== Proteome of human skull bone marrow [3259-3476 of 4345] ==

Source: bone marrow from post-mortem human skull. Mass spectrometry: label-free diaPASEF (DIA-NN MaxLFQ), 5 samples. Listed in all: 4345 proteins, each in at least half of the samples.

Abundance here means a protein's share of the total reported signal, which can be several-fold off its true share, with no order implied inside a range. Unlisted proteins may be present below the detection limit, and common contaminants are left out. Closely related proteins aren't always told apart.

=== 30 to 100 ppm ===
Gene	Name
ABAT	4-aminobutyrate aminotransferase, mitochondrial
ABHD12	Lysophosphatidylserine lipase ABHD12
ACYP1	Acylphosphatase-1
ADCY6	Adenylate cyclase type 6
ADGRV1	Adhesion G-protein coupled receptor V1
ALG2	Alpha-1,3/1,6-mannosyltransferase ALG2
ANG	Angiogenin
ANKRD44	Serine/threonine-protein phosphatase 6 regulatory ankyrin repeat subunit B
AOAH	Acyloxyacyl hydrolase
AP1S1	AP-1 complex subunit sigma-1A
APOBEC3A/APOBEC3B	DNA dC->dU-editing enzyme APOBEC-3A
APPL2	DCC-interacting protein 13-beta
APTX	Aprataxin
ARFGAP2	ADP-ribosylation factor GTPase-activating protein 2
ARHGAP9	Rho GTPase-activating protein 9
ARID1A	AT-rich interactive domain-containing protein 1A
ARL3	ADP-ribosylation factor-like protein 3
ARRDC1	Arrestin domain-containing protein 1
ATF1	Cyclic AMP-dependent transcription factor ATF-1
ATP5ME	ATP synthase F(0) complex subunit e, mitochondrial
ATRN	Attractin
ATXN2L	Ataxin-2-like protein
AUH	Methylglutaconyl-CoA hydratase, mitochondrial
BCS1L	Mitochondrial chaperone BCS1
BIN2	Bridging integrator 2
BPHL	Serine hydrolase BPHL
C1QA	Complement C1q subcomponent subunit A
C1QBP	Complement component 1 Q subcomponent-binding protein, mitochondrial
C1QTNF5	Complement C1q tumor necrosis factor-related protein 5
CAPRIN1	Caprin-1
CASP7	Caspase-7
CC2D1B	Coiled-coil and C2 domain-containing protein 1B
CCDC168	Leucine-rich repeat transmembrane protein CCDC168
CD109	CD109 antigen
CD47	Leukocyte surface antigen CD47
CDC40	Pre-mRNA-processing factor 17
CHL1	Neural cell adhesion molecule L1-like protein
CHST13	Carbohydrate sulfotransferase 13
CLP1	Polyribonucleotide 5'-hydroxyl-kinase Clp1
COMMD1	COMM domain-containing protein 1
COMMD5	COMM domain-containing protein 5
CORO2B	Coronin-2B
CST3	Cystatin-C
DBN1	Drebrin
DCTN4	Dynactin subunit 4
DEF6	Differentially expressed in FDCP 6 homolog
DHRS1	Dehydrogenase/reductase SDR family member 1
DLG1	Disks large homolog 1
DNAAF5	Dynein axonemal assembly factor 5
DNAJC2	DnaJ homolog subfamily C member 2
DOCK10	Dedicator of cytokinesis protein 10
DPAGT1	UDP-N-acetylglucosamine--dolichyl-phosphate N-acetylglucosaminephosphotransferase
DSP	Desmoplakin
DZIP3	E3 ubiquitin-protein ligase DZIP3
EHHADH	Peroxisomal bifunctional enzyme
EIF2AK4	eIF-2-alpha kinase GCN2
ETV6	Transcription factor ETV6
EXOC3	Exocyst complex component 3
EXOSC1	Exosome complex component CSL4
EXOSC7	Exosome complex component RRP42
F13B	Coagulation factor XIII B chain
FAM107B	Protein FAM107B
FCGR3B/FCGR3A	Low affinity immunoglobulin gamma Fc region receptor III-B
FKBP15	FK506-binding protein 15
FOCAD	Focadhesin
FUCA2	Plasma alpha-L-fucosidase
GAA	Lysosomal alpha-glucosidase
GABARAPL2	Gamma-aminobutyric acid receptor-associated protein-like 2
GBP4	Guanylate-binding protein 4
GCFC2	Intron Large complex component GCFC2
GHDC	GH3 domain-containing protein
GIT1	ARF GTPase-activating protein GIT1
GNPAT	Dihydroxyacetone phosphate acyltransferase
GOPC	Golgi-associated PDZ and coiled-coil motif-containing protein
GP5	Platelet glycoprotein V
GP9	Platelet glycoprotein IX
GPAM	Glycerol-3-phosphate acyltransferase 1, mitochondrial
GSTM1	Glutathione S-transferase Mu 1
GTF3C2	General transcription factor 3C polypeptide 2
HDAC6	Protein deacetylase HDAC6
HECTD3	E3 ubiquitin-protein ligase HECTD3
HEMGN	Hemogen
HEXIM1	Protein HEXIM1
HMGCL	Hydroxymethylglutaryl-CoA lyase, mitochondrial
HSPA14	Heat shock 70 kDa protein 14
HTATSF1	17S U2 SnRNP complex component HTATSF1
IFIT1	Antiviral innate immune response effector IFIT1
IGLV3-16	Immunoglobulin lambda variable 3-16
IK	Protein Red
IMPACT	Protein IMPACT
IPO11	Importin-11
IPO4	Importin-4
ITGA2	Integrin alpha-2
ITSN2	Intersectin-2
JPH1	Junctophilin-1
KANK4	KN motif and ankyrin repeat domain-containing protein 4
KPNA1	Importin subunit alpha-5
L2HGDH	L-2-hydroxyglutarate dehydrogenase, mitochondrial
LARP4B	La-related protein 4B
LPIN2	Phosphatidate phosphatase LPIN2
LSP1	Lymphocyte-specific protein 1
LY75	Lymphocyte antigen 75
MAN1A1	Mannosyl-oligosaccharide 1,2-alpha-mannosidase IA
MARF1	Meiosis regulator and mRNA stability factor 1
MAU2	MAU2 chromatid cohesion factor homolog
MED17	Mediator of RNA polymerase II transcription subunit 17
MON2	Protein MON2 homolog
MPHOSPH10	U3 small nucleolar ribonucleoprotein protein MPP10
MRC2	C-type mannose receptor 2
MRPL16	Large ribosomal subunit protein uL16m
MRPL27	Large ribosomal subunit protein bL27m
MRPL48	Large ribosomal subunit protein mL48
MRPS16	Small ribosomal subunit protein bS16m
MSR1	Macrophage scavenger receptor types I and II
MSRB3	Methionine-R-sulfoxide reductase B3
MTR	Methionine synthase
MYO5A	Unconventional myosin-Va
MYO6	Unconventional myosin-VI
MYO9A	Unconventional myosin-IXa
NCK2	Cytoplasmic protein NCK2
NDUFAF7	Protein arginine methyltransferase NDUFAF7, mitochondrial
NEDD8	Ubiquitin-like protein NEDD8
NFU1	NFU1 iron-sulfur cluster scaffold homolog, mitochondrial
NME4	Nucleoside diphosphate kinase, mitochondrial
NOP2	28S rRNA (cytosine(4447)-C(5))-methyltransferase
NUDT16L1	Tudor-interacting repair regulator protein
NXF1	Nuclear RNA export factor 1
OCIAD1	OCIA domain-containing protein 1
OLR1	Oxidized low-density lipoprotein receptor 1
OPLAH	5-oxoprolinase
OSGEP	tRNA N6-adenosine threonylcarbamoyltransferase
OXCT1	Succinyl-CoA:3-ketoacid coenzyme A transferase 1, mitochondrial
PALLD	Palladin
PDK1	[Pyruvate dehydrogenase (acetyl-transferring)] kinase isozyme 1, mitochondrial
PECR	Peroxisomal trans-2-enoyl-CoA reductase
PFKFB1	6-phosphofructo-2-kinase/fructose-2,6-bisphosphatase 1
PGK2	Phosphoglycerate kinase 2
PHKB	Phosphorylase b kinase regulatory subunit beta
PI4K2A	Phosphatidylinositol 4-kinase type 2-alpha
PLK1	Serine/threonine-protein kinase PLK1
PLVAP	Plasmalemma vesicle-associated protein
PLXDC2	Plexin domain-containing protein 2
PPFIBP1	Liprin-beta-1
PPIC	Peptidyl-prolyl cis-trans isomerase C
PPIG	Peptidyl-prolyl cis-trans isomerase G
PPIL1	Peptidyl-prolyl cis-trans isomerase-like 1
PPP4R1	Serine/threonine-protein phosphatase 4 regulatory subunit 1
PPP5C	Serine/threonine-protein phosphatase 5
PPWD1	Peptidylprolyl isomerase domain and WD repeat-containing protein 1
PRKACB	cAMP-dependent protein kinase catalytic subunit beta
PRKD2	Serine/threonine-protein kinase D2
PRPF38B	Pre-mRNA-splicing factor 38B
PRXL2A	Peroxiredoxin-like 2A
PSMB10	Proteasome subunit beta type-10
PSMG4	Proteasome assembly chaperone 4
PTPN7	Tyrosine-protein phosphatase non-receptor type 7
RAB3GAP1	Rab3 GTPase-activating protein catalytic subunit
RAB6A	Ras-related protein Rab-6A
RAB9A	Ras-related protein Rab-9A
RASSF2	Ras association domain-containing protein 2
RBM42	RNA-binding protein 42
RDH11	Retinol dehydrogenase 11
REXO2	Oligoribonuclease, mitochondrial
RGS19	Regulator of G-protein signaling 19
RIF1	Telomere-associated protein RIF1
RNMT	mRNA cap guanine-N(7) methyltransferase
RPF2	Ribosome production factor 2 homolog
RPS27L	Ribosomal protein eS27-like
RPS6KA4	Ribosomal protein S6 kinase alpha-4
RTCA	RNA 3'-terminal phosphate cyclase
RXRA/RXRB	Retinoic acid receptor RXR-alpha
SCRN1	Secernin-1
SEC14L4	SEC14-like protein 4
SEC24A	Protein transport protein Sec24A
SEC24D	Protein transport protein Sec24D
SEC61B	Protein transport protein Sec61 subunit beta
SEH1L	Nucleoporin SEH1
SERPINA7	Thyroxine-binding globulin
SIRT5	NAD-dependent protein deacylase sirtuin-5, mitochondrial
SLC2A3	Solute carrier family 2, facilitated glucose transporter member 3
SLC30A1	Proton-coupled zinc antiporter SLC30A1
SLTM	SAFB-like transcription modulator
SNCA	Alpha-synuclein
SORT1	Sortilin
SPARCL1	SPARC-like protein 1
SPG7	Mitochondrial inner membrane m-AAA protease component paraplegin
SRP68	Signal recognition particle subunit SRP68
SRRM2	Serine/arginine repetitive matrix protein 2
SRSF11	Serine/arginine-rich splicing factor 11
STRN4	Striatin-4
TAB1	TGF-beta-activated kinase 1 and MAP3K7-binding protein 1
TAOK1	Serine/threonine-protein kinase TAO1
TBC1D5	TBC1 domain family member 5
TBC1D9B	TBC1 domain family member 9B
TBXAS1	Thromboxane-A synthase
TM9SF2	Transmembrane 9 superfamily member 2
TNFSF13	Tumor necrosis factor ligand superfamily member 13
TP53I11	Tumor protein p53-inducible protein 11
TRAPPC9	Trafficking protein particle complex subunit 9
TSR1	Pre-rRNA-processing protein TSR1 homolog
TTC9C	Tetratricopeptide repeat protein 9C
UACA	Uveal autoantigen with coiled-coil domains and ankyrin repeats
UCHL5	Ubiquitin carboxyl-terminal hydrolase isozyme L5
UEVLD	Ubiquitin-conjugating enzyme E2 variant 3
UFSP2	Ufm1-specific protease 2
UQCR10	Cytochrome b-c1 complex subunit 9
USP4	Ubiquitin carboxyl-terminal hydrolase 4
VPS26B	Vacuolar protein sorting-associated protein 26B
VPS26C	Vacuolar protein sorting-associated protein 26C
VPS39	Vam6/Vps39-like protein
WDR7	WD repeat-containing protein 7
XPO5	Exportin-5
XRN1	5'-3' exoribonuclease 1
XRN2	5'-3' exoribonuclease 2
ZC3H13	Zinc finger CCCH domain-containing protein 13
ZNF106	Zinc finger protein 106

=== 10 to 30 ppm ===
Symbol	Description
LGALSL	Galectin-related protein
PTGR2	Prostaglandin reductase 2